Title: Proximity labelling around CLPB in mitochondrial fractions of human HEK293 cells

Human HEK293 cells stably expressed CLPB fused at its C-terminus to BioID2, a promiscuous biotin ligase from Aquifex aeolicus, and were given biotin so that proteins near the fusion became biotinylated. CLPB is an AAA+ disaggregase located in the mitochondrial intermembrane space. Biotinylated proteins were captured on streptavidin from mitochondrial fractions and compared with a control pull-down.

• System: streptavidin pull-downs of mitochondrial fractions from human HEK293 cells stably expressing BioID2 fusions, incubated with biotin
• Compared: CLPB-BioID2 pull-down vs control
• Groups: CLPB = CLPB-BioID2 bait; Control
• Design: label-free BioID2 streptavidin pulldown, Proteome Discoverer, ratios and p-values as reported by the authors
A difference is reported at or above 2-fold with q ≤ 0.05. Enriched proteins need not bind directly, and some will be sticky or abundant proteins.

Of 865 proteins compared, 2 were enriched.

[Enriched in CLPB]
gene	accession	protein	fold_change
CLPB	Q9H078	Mitochondrial disaggregase	710x
IMMT	Q16891	MICOS complex subunit MIC60	690x

Besides the bait itself, which is labelled by its own fused ligase, the clearest enriched protein is MIC60 (IMMT). This core MICOS subunit is anchored in the inner membrane and lies in the intermembrane space, the same compartment as CLPB.